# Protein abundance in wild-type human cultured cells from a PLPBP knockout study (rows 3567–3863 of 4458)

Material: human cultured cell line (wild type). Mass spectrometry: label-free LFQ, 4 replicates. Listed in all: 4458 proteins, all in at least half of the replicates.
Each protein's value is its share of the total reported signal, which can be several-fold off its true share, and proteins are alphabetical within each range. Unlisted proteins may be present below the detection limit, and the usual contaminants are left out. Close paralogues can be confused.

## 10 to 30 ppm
AACS
AAK1
ACAD11
ACSS1
ALG11
ANKMY2
ANKRD52
ANKS1A
AP3M2
APOBEC3C
ARAP1
ARFGEF2
ARHGEF12
ARID4B
ARL2BP
ARNT
ASPSCR1
ATG9A
ATP11C
ATP2C1
ATRX
ATXN3
B3GAT3
BCL10
BLOC1S5
BRK1
BUB1
BUD23
C19orf25
C2CD5
CARNMT1
CC2D1B
CCNB2
CDC34
CDC7
CDS2
CELF2
CEP85
CERT1
CHCHD1
CHMP1A
CHMP2B
CHMP3
CLN5
CNN2
CNNM4
CNOT11
CNOT8
COIL
COL6A1
COX7A2L
CPS1
CROT
CTNNAL1
CUEDC2
DDAH2
DDX11/DDX11L8/DDX12P
DDX28
DDX47
DDX49
DENND4C
DERPC
DHX8
DLG1
DNAJC1
DNAJC5
DUSP12
ERCC4
ERI3
FAM169A
FBXL18
FBXO3
FDX2
FHIP2A
FOXP1
FPGT
FUBP1
GATB
GDAP2
GGA3
GIT2
GNAI3
GNB2
GORASP1
GPR180
GTPBP6
HPCAL1/HPCA/NCALD
HSD17B7
ICMT
INF2
INTS2
IRF2BPL
ITPK1
KCTD15
KIAA2013
KIF23
LARP4B
LMF2
LPCAT2
LPGAT1
LRATD2
LRSAM1
LXN
LYRM2
MAN1B1
MARK3
MAX
MBLAC2
MCRIP1
MCUR1
MED24
MED27
MED4
MFF
MIGA1
MLLT1
MSTO1
MTA3
MVB12A
MVK
MYL6B
MYO1E
NAA30
NCK1
NDUFB7
NEDD1
NSMCE3
NSUN5
NT5C
NUBPL
NUSAP1
NXF1
ODR4
OIP5
OMA1
ORC5
ORC6
OSBPL3
OVCA2
PACSIN3
PARD3
PCF11
PDE4DIP
PDPK1/PDPK2P
PDSS2
PEX1
PGM2L1
PI4KA
PIPSL
PISD
PLBD2
POFUT2
POGLUT2
POLE2
POLR3E
POP7
PPCS
PPP6R2
PRKAA1
PRKRA
PRP4K
PTER
PTPN2
RAB11FIP5
RAB23
RAB31
RAB34
RABL3
RACGAP1
RANBP10
RANGRF
RCC1L
RDH10
REPIN1
RGS10
RHOC
RNF113A
RPAP1
RPP38
SDSL
SGF29
SKA3
SKP2
SLC25A20
SLC30A7
SLC35B2
SMARCC2
SMARCD1
SNTB2
SON
SPG7
SPIN1
SRSF4
SSBP3/SSBP2
STK10
STK39
STX10
TADA1
TCF25
THOC1
THOC5
THTPA
TIMELESS
TIMM17A
TJP1
TMEM126B
TMF1
TOX4/TOX2/TOX3
TPX2
TRA2B
TSC1
TSEN15
TTC27
TTC28
TTC38
TXNDC15
UBAC2
ULK3
USP13
USP8
VAMP8
VARS2
VMA21
VPS52
XIRP2
XXYLT1
YJU2
ZBTB21
ZC3H18
ZFYVE16
ZNF629

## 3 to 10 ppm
ACOT8
ANAPC4
APBB1
ARMC10
ATG4C
B4DQN8, cDNA FLJ50056, highly similar to Homo sapiens BAT2 domain containing 1 (BAT2D1), mRNA
BRD3
CEBPZOS
CLP1
DERL2
DOHH
FNBP4
GTPBP3
HEATR6
HELZ
HMOX1
KATNB1
KIF1B
LDLRAP1
LIMA1
LPP
LRRC41
MALSU1
MASTL
MTMR6
NBAS
NHERF2
NIP7
OTULIN
PAAF1
PARG
PDP1
PHKB
PJA2
POLR3D
PRKACB
PTPN13
PXN
RAB12
RAD1
REEP6
RPP14
SEC61A1
SELENOF
SGTB
SLC1A3
SLC25A17
SLC4A2
SMAD2
SMG7
SRC
SUDS3
TAF9B
TOP2A
TPBG
TRAF6
TRAFD1
TRMU
UBXN6
UQCC1
UQCC2
UQCR10
USP16
UTP25
XYLB
ZNF787